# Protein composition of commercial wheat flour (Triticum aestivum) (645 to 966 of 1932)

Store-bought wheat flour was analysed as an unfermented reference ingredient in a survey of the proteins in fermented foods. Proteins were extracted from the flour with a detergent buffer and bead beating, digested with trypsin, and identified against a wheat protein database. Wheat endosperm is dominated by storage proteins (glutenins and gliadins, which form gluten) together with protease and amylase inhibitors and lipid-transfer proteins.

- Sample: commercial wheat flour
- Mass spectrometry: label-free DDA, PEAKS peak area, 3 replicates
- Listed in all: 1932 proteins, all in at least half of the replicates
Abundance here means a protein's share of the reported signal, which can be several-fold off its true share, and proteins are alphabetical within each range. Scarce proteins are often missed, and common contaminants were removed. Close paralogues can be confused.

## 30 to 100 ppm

| gene | name |
| --- | --- |
| A0A3B5YX86 | phenylalanine--tRNA ligase |
| A0A3B6CH63 | 40S ribosomal protein S18 |
| CFC21_007773 | Uncharacterized protein |
| CFC21_012134 | Uncharacterized protein |
| CFC21_016063 | Stress-response A/B barrel domain-containing protein |
| CFC21_021810 | 60S ribosomal protein L22 |
| CFC21_030053 | Large ribosomal subunit protein uL18 C-terminal eukaryotes domain-containing protein |
| CFC21_035787 | Histone-binding protein RBBP4 N-terminal domain-containing protein |
| CFC21_037542 | AAA+ ATPase domain-containing protein |
| CFC21_054072 | Elongation factor Tu |
| CFC21_064702 | tryptophan--tRNA ligase |
| CFC21_067930 | Citrate synthase |
| CFC21_072387 | Fe2OG dioxygenase domain-containing protein |
| CFC21_074065 | H15 domain-containing protein |
| CFC21_083010 | DNA damage-inducible protein 1 |
| CFC21_083078 | Ubiquitin thioesterase OTU |
| CFC21_085252 | Glutathione reductase |
| CFC21_092465 | Aminopeptidase |
| CFC21_094158 | Salt-induced YSK2 dehydrin 3 |
| CFC21_105945 | chitinase |
| CFC21_108142 | tuliposide A-converting enzyme |
| CFC21_111861 | chitinase |
| CFC21_112251 | Uncharacterized protein |
| LOC123063924 | malate dehydrogenase |
| LOC123080097 | Signal recognition particle subunit SRP72 |
| LOC123084882 | RNA helicase |
| LOC123090852 | Uncharacterized protein |
| LOC123102381 | adenine phosphoribosyltransferase |
| LOC123127833 | Uncharacterized protein |
| LOC123182072 | Cytochrome c |
| PHGPX6 | Glutathione peroxidase |
| SAHH | Adenosylhomocysteinase |

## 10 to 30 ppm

| gene | name |
| --- | --- |
| A0A3B5XVD9 | glutathione dehydrogenase (ascorbate) |
| A0A3B5Y350 | Inhibitor I9 domain-containing protein |
| A0A3B5ZWQ2 | DUF538 domain-containing protein |
| A0A3B6C6A6 | Eukaryotic translation initiation factor 3 subunit H |
| A0A3B6INL0 | CBS domain-containing protein |
| A0A3B6LFR2 | CN hydrolase domain-containing protein |
| A0A3B6LV67 | Vacuolar protein sorting-associated protein 35 |
| A0A3B6QC70 | Uncharacterized protein |
| A0A3B6SLF2 | Uncharacterized protein |
| A0A3B6SNM6 | GTP-binding nuclear protein |
| A0A3B6TB89 | BAG domain-containing protein |
| A0A3B6TKB5 | Bifunctional inhibitor/plant lipid transfer protein/seed storage helical domain-containing protein |
| CaM13-7A | Calmodulin |
| CAMPLR22A2D_LOCUS1603 | Strictosidine synthase conserved region domain-containing protein |
| CAMPLR22A2D_LOCUS2131 | RRM domain-containing protein |
| CAMPLR22A2D_LOCUS2139 | protein-serine/threonine phosphatase |
| CAMPLR22A2D_LOCUS2301 | 40S ribosomal protein S12 |
| CAMPLR22A2D_LOCUS2465 | Cytochrome c domain-containing protein |
| CAMPLR22A2D_LOCUS2715 | Importin N-terminal domain-containing protein |
| CAMPLR22A2D_LOCUS3053 | DUF4149 domain-containing protein |
| CAMPLR22A2D_LOCUS3258 | Large ribosomal subunit protein eL34 |
| CAMPLR22A2D_LOCUS3755 | ATP-dependent Clp protease proteolytic subunit |
| CAMPLR22A2D_LOCUS4271 | coproporphyrinogen oxidase |
| CAMPLR22A2D_LOCUS5537 | Pyruvate kinase |
| CAMPLR22A2D_LOCUS630 | Tr-type G domain-containing protein |
| CAMPLR22A2D_LOCUS735 | S1 motif domain-containing protein |
| CFC21_005207 | Beta-hexosaminidase |
| CFC21_005311 | Co-chaperone protein p23 |
| CFC21_006297 | Uncharacterized protein |
| CFC21_006449 | Coatomer subunit gamma |
| CFC21_006460 | Nascent polypeptide-associated complex subunit beta |
| CFC21_006530 | Protein TIC110 chloroplastic |
| CFC21_006711 | Cytochrome b5 heme-binding domain-containing protein |
| CFC21_008866 | 60S ribosomal protein L37a |
| CFC21_009670 | Single-stranded DNA binding protein Ssb-like OB fold domain-containing protein |
| CFC21_009748 | Knottin scorpion toxin-like domain-containing protein |
| CFC21_009750 | Knottin scorpion toxin-like domain-containing protein |
| CFC21_010307 | Bifunctional inhibitor/plant lipid transfer protein/seed storage helical domain-containing protein |
| CFC21_010733 | Importin subunit alpha |
| CFC21_013665 | Dynamin-related protein 5A |
| CFC21_014703 | TATA-binding protein interacting (TIP20) domain-containing protein |
| CFC21_015108 | transketolase |
| CFC21_015503 | 40S ribosomal protein S21 |
| CFC21_015787 | Uncharacterized protein |
| CFC21_015864 | Uncharacterized protein |
| CFC21_016067 | 30S ribosomal protein S3 chloroplastic |
| CFC21_016226 | Succinate--CoA ligase |
| CFC21_016462 | PI31 proteasome regulator N-terminal domain-containing protein |
| CFC21_016482 | Beta-amylase |
| CFC21_016807 | Prefoldin subunit 1 |
| CFC21_016847 | Fanconi anemia group D2 protein |
| CFC21_016992 | Uncharacterized protein |
| CFC21_017210 | Uncharacterized protein |
| CFC21_017710 | Agmatine deiminase |
| CFC21_017803 | Aldose 1-epimerase |
| CFC21_017906 | MI domain-containing protein |
| CFC21_017956 | Polyadenylate-binding protein |
| CFC21_018321 | H15 domain-containing protein |
| CFC21_018615 | Coatomer subunit epsilon |
| CFC21_018691 | Uncharacterized protein |
| CFC21_019002 | RRM domain-containing protein |
| CFC21_019171 | Uncharacterized protein |
| CFC21_019287 | Uncharacterized protein |
| CFC21_019471 | UspA domain-containing protein |
| CFC21_019949 | DJ-1/PfpI domain-containing protein |
| CFC21_020975 | Arginase |
| CFC21_021081 | 40S ribosomal protein S21 |
| CFC21_021450 | oxoglutarate dehydrogenase (succinyl-transferring) |
| CFC21_022368 | OBG-type G domain-containing protein |
| CFC21_022466 | alanine transaminase |
| CFC21_022777 | Importin N-terminal domain-containing protein |
| CFC21_023685 | Histidinol dehydrogenase chloroplastic |
| CFC21_024007 | Aldose 1-epimerase |
| CFC21_024529 | Armadillo-like repeats domain-containing protein |
| CFC21_026321 | Outer envelope pore protein 16 chloroplastic |
| CFC21_027893 | CBS domain-containing protein |
| CFC21_028685 | adenylate kinase |
| CFC21_034318 | Translation machinery-associated protein 22 |
| CFC21_035318 | OBG-type G domain-containing protein |
| CFC21_035366 | Uncharacterized protein |
| CFC21_035901 | Serine/threonine-protein phosphatase |
| CFC21_036114 | Uncharacterized protein |
| CFC21_036219 | Calcyclin-binding protein |
| CFC21_037488 | Dolichyl-diphosphooligosaccharide--protein glycosyltransferase subunit 2 |
| CFC21_037517 | proline--tRNA ligase |
| CFC21_037539 | AP-4 complex subunit epsilon |
| CFC21_037549 | RRM domain-containing protein |
| CFC21_037735 | Knottin scorpion toxin-like domain-containing protein |
| CFC21_039199 | Uncharacterized protein |
| CFC21_039252 | Uncharacterized protein |
| CFC21_040031 | Bifunctional inhibitor/plant lipid transfer protein/seed storage helical domain-containing protein |
| CFC21_040237 | SHSP domain-containing protein |
| CFC21_040249 | Uncharacterized protein |
| CFC21_040371 | Prefoldin subunit 6 |
| CFC21_040618 | HTH cro/C1-type domain-containing protein |
| CFC21_040745 | Eukaryotic translation initiation factor 3 subunit L |
| CFC21_041086 | NEDD8-activating enzyme E1 catalytic subunit |
| CFC21_041145 | ATP citrate synthase |
| CFC21_041283 | PITH domain-containing protein |
| CFC21_041464 | RRM domain-containing protein |
| CFC21_041519 | Beta-adaptin-like protein |
| CFC21_041868 | Tryptophan synthase beta chain-like PALP domain-containing protein |
| CFC21_042181 | Trehalose 6-phosphate phosphatase |
| CFC21_042218 | Single-stranded DNA binding protein Ssb-like OB fold domain-containing protein |
| CFC21_042541 | Bifunctional inhibitor/plant lipid transfer protein/seed storage helical domain-containing protein |
| CFC21_043591 | spermidine synthase |
| CFC21_044243 | Uncharacterized protein |
| CFC21_044244 | Glucan endo-1 3-beta-D-glucosidase |
| CFC21_047666 | Glycylpeptide N-tetradecanoyltransferase |
| CFC21_047681 | WSI18 protein |
| CFC21_048337 | UspA domain-containing protein |
| CFC21_049381 | RRM domain-containing protein |
| CFC21_050462 | Glycosyltransferase |
| CFC21_051220 | COP9 signalosome complex subunit 4 |
| CFC21_051256 | Uncharacterized protein |
| CFC21_051527 | Ribosomal protein eL8/eL30/eS12/Gadd45 domain-containing protein |
| CFC21_051558 | Uncharacterized protein |
| CFC21_051786 | VOC domain-containing protein |
| CFC21_052122 | hydroxyacylglutathione hydrolase |
| CFC21_052790 | UDP-glucose 6-dehydrogenase |
| CFC21_052820 | Protein transport protein Sec24-like CEF |
| CFC21_052842 | Uncharacterized protein |
| CFC21_052992 | Peptidase A1 domain-containing protein |
| CFC21_052994 | Aldehyde dehydrogenase |
| CFC21_053122 | Semialdehyde dehydrogenase NAD-binding domain-containing protein |
| CFC21_053265 | DNA/RNA-binding protein Alba-like domain-containing protein |
| CFC21_053947 | Importin N-terminal domain-containing protein |
| CFC21_054887 | cysteine--tRNA ligase |
| CFC21_055286 | Ozone-responsive stress-related protein |
| CFC21_055294 | Sucrose synthase |
| CFC21_056086 | 5-methyltetrahydropteroyltriglutamate--homocysteine S-methyltransferase |
| CFC21_057146 | Saposin B-type domain-containing protein |
| CFC21_057542 | 68 kDa protein HP68 |
| CFC21_057978 | GST N-terminal domain-containing protein |
| CFC21_058101 | SHSP domain-containing protein |
| CFC21_058507 | Uncharacterized protein |
| CFC21_059173 | Dolichyl-diphosphooligosaccharide--protein glycosyltransferase subunit 1 |
| CFC21_059397 | Malectin-like domain-containing protein |
| CFC21_060218 | Cysteine proteinase inhibitor |
| CFC21_061037 | Calcium-dependent protein kinase |
| CFC21_061418 | Low-temperature-induced 65 kDa protein |
| CFC21_061438 | SHSP domain-containing protein |
| CFC21_061476 | Uncharacterized protein |
| CFC21_063014 | Eukaryotic translation initiation factor 3 subunit K |
| CFC21_064252 | glutathione transferase |
| CFC21_064986 | adenylate kinase |
| CFC21_065088 | 2-isopropylmalate synthase |
| CFC21_065161 | Cytochrome b5 heme-binding domain-containing protein |
| CFC21_065398 | Uncharacterized protein |
| CFC21_065459 | 4-coumarate--CoA ligase |
| CFC21_065465 | Uncharacterized protein |
| CFC21_065531 | GrpE protein homolog |
| CFC21_065649 | phosphopyruvate hydratase |
| CFC21_066243 | Histidine kinase/HSP90-like ATPase domain-containing protein |
| CFC21_066605 | NTF2 domain-containing protein |
| CFC21_066655 | Pyruvate dehydrogenase E1 component subunit beta |
| CFC21_066708 | GRAM domain-containing protein |
| CFC21_066768 | NAD-dependent epimerase/dehydratase domain-containing protein |
| CFC21_066833 | alpha-L-fucosidase |
| CFC21_067482 | Dehydrin |
| CFC21_067716 | X8 domain-containing protein |
| CFC21_068033 | Ferredoxin--NADP reductase chloroplastic |
| CFC21_068240 | H15 domain-containing protein |
| CFC21_068359 | Cytochrome b-c1 complex subunit 7 |
| CFC21_068550 | rRNA N-glycosylase |
| CFC21_069600 | Thaumatin-like protein |
| CFC21_070116 | Sulfurtransferase |
| CFC21_070361 | Osmotin-like protein |
| CFC21_072732 | HpcH/HpaI aldolase/citrate lyase domain-containing protein |
| CFC21_073232 | Transmembrane 9 superfamily member |
| CFC21_074055 | 40S ribosomal protein S15 |
| CFC21_074111 | DUF569 domain-containing protein |
| CFC21_074446 | rRNA N-glycosylase |
| CFC21_074461 | Dihydrolipoamide acetyltransferase component of pyruvate dehydrogenase complex |
| CFC21_074693 | Galactokinase |
| CFC21_074715 | CMP/dCMP-type deaminase domain-containing protein |
| CFC21_075963 | Knottin scorpion toxin-like domain-containing protein |
| CFC21_076849 | 2-isopropylmalate synthase |
| CFC21_077218 | Uncharacterized protein |
| CFC21_077685 | H15 domain-containing protein |
| CFC21_078123 | SHSP domain-containing protein |
| CFC21_078232 | Bet v I/Major latex protein domain-containing protein |
| CFC21_079580 | Phytocyanin domain-containing protein |
| CFC21_080090 | H15 domain-containing protein |
| CFC21_082069 | Uncharacterized protein |
| CFC21_082083 | Uncharacterized protein |
| CFC21_082309 | UBA domain-containing protein |
| CFC21_082570 | Histone H2A |
| CFC21_082878 | Ubiquitin-like domain-containing protein |
| CFC21_082972 | Glyceraldehyde-3-phosphate dehydrogenase |
| CFC21_083099 | Glutaredoxin-dependent peroxiredoxin |
| CFC21_083444 | glycerophosphodiester phosphodiesterase |
| CFC21_083529 | Isopropylmalate dehydrogenase-like domain-containing protein |
| CFC21_083532 | Elongation factor Tu |
| CFC21_083623 | ATP-dependent Clp protease proteolytic subunit |
| CFC21_083915 | Uncharacterized protein |
| CFC21_084146 | ATP synthase subunit O mitochondrial |
| CFC21_084195 | Phosphoribosyltransferase domain-containing protein |
| CFC21_084689 | inorganic diphosphatase |
| CFC21_084893 | Eukaryotic translation initiation factor 3 subunit G |
| CFC21_085301 | NAD-dependent epimerase/dehydratase domain-containing protein |
| CFC21_085606 | RNA helicase |
| CFC21_086838 | NADP-dependent oxidoreductase domain-containing protein |
| CFC21_088036 | K Homology domain-containing protein |
| CFC21_088464 | Adenosine kinase |
| CFC21_088742 | Leucine-rich repeat-containing N-terminal plant-type domain-containing protein |
| CFC21_089625 | Uncharacterized protein |
| CFC21_090879 | Aspartate aminotransferase |
| CFC21_091778 | Delta-aminolevulinic acid dehydratase |
| CFC21_093855 | Tryptophan synthase beta chain-like PALP domain-containing protein |
| CFC21_094224 | Cytosol aminopeptidase domain-containing protein |
| CFC21_095374 | Uncharacterized protein |
| CFC21_096077 | Proteasome subunit beta |
| CFC21_096304 | Proteasome subunit alpha type |
| CFC21_096551 | Ribosomal protein L35A |
| CFC21_096594 | Dolichyl-diphosphooligosaccharide--protein glycosyltransferase subunit 3 |
| CFC21_096801 | Annexin |
| CFC21_097084 | Ubiquitin receptor RAD23 |
| CFC21_097289 | Damage-control phosphatase ARMT1-like metal-binding domain-containing protein |
| CFC21_097634 | glutamate-1-semialdehyde 2 1-aminomutase |
| CFC21_097657 | Pyruvate dehydrogenase E1 component subunit beta |
| CFC21_098071 | transaldolase |
| CFC21_098135 | Tryptophan synthase |
| CFC21_098791 | GH18 domain-containing protein |
| CFC21_098793 | AAA+ ATPase domain-containing protein |
| CFC21_098878 | adenylate kinase |
| CFC21_099594 | Bifunctional inhibitor/plant lipid transfer protein/seed storage helical domain-containing protein |
| CFC21_099724 | Bifunctional inhibitor/plant lipid transfer protein/seed storage helical domain-containing protein |
| CFC21_099978 | Haloacid dehalogenase-like hydrolase domain-containing protein 3 |
| CFC21_100449 | 60S ribosomal protein L27 |
| CFC21_100678 | chitinase |
| CFC21_101292 | 40S ribosomal protein S30 |
| CFC21_101655 | Enoyl reductase (ER) domain-containing protein |
| CFC21_101722 | Serpin domain-containing protein |
| CFC21_102289 | AB hydrolase-1 domain-containing protein |
| CFC21_102855 | Uncharacterized protein |
| CFC21_104030 | Translocon-associated protein subunit alpha |
| CFC21_104050 | Uncharacterized protein |
| CFC21_104824 | Ubiquitin-like domain-containing protein |
| CFC21_106097 | 4-hydroxy-4-methyl-2-oxoglutarate aldolase |
| CFC21_107215 | Coatomer subunit beta' |
| CFC21_108797 | 20 kDa chaperonin, chloroplastic |
| CFC21_109437 | monodehydroascorbate reductase (NADH) |
| CFC21_111680 | Histidine kinase/HSP90-like ATPase domain-containing protein |
| CFC21_112015 | FAD-binding PCMH-type domain-containing protein |
| CFC21_112551 | Eukaryotic translation initiation factor 4B1 |
| DMAS1-A | Deoxymugineic acid synthase 1-A |
| FKBP70 | 70 kDa peptidyl-prolyl isomerase |
| hir1 | Hypersensitive response protein |
| HSP90-2 | Heat shock protein 90 |
| LOC123045132 | RRM domain-containing protein |
| LOC123050695 | PCI domain-containing protein |
| LOC123052679 | Tocopherol cyclase |
| LOC123053332 | Protein kinase domain-containing protein |
| LOC123054669 | Glycosyl hydrolase family 13 catalytic domain-containing protein |
| LOC123056303 | Cold shock domain protein 2 |
| LOC123060784 | Uncharacterized protein |
| LOC123062853 | Proline iminopeptidase |
| LOC123063286 | Trehalose 6-phosphate phosphatase |
| LOC123063438 | Clp R domain-containing protein |
| LOC123068952 | glutamine--tRNA ligase |
| LOC123070755 | Hyaluronan/mRNA-binding protein domain-containing protein |
| LOC123070760 | Eukaryotic translation initiation factor 5B |
| LOC123084969 | PCI domain-containing protein |
| LOC123085324 | Imidazole glycerol phosphate synthase hisHF |
| LOC123085580 | RanBD1 domain-containing protein |
| LOC123087095 | NADH dehydrogenase [ubiquinone] iron-sulfur protein 1 mitochondrial |
| LOC123092490 | Thioredoxin domain-containing protein |
| LOC123103069 | EF-hand domain-containing protein |
| LOC123103339 | NAD(P)-binding domain-containing protein |
| LOC123104890 | MBD domain-containing protein |
| LOC123105841 | ATP phosphoribosyltransferase |
| LOC123110831 | shikimate dehydrogenase (NADP(+)) |
| LOC123122702 | MBD domain-containing protein |
| LOC123128195 | Non-haem dioxygenase N-terminal domain-containing protein |
| LOC123128247 | Uncharacterized protein |
| LOC123136168 | Histone H2A |
| LOC123137891 | Methyltransferase type 11 domain-containing protein |
| LOC123147500 | MI domain-containing protein |
| LOC123158361 | K Homology domain-containing protein |
| LOC123158891 | monodehydroascorbate reductase (NADH) |
| LOC123180304 | Uncharacterized protein |
| LOC123182760 | Hyaluronan/mRNA-binding protein domain-containing protein |
| LOC123185346 | Uncharacterized protein |
| LOC123189923 | STI1 domain-containing protein |
| LOC606337 | Large ribosomal subunit protein uL15/eL18 domain-containing protein |
| LOC780567 | HMG box domain-containing protein |
| LOC780589 | V-type proton ATPase catalytic subunit A |
| PRO1 | Profilin-1 |
| Q9LKJ3 | Alpha-glucan phosphorylase, H isozyme |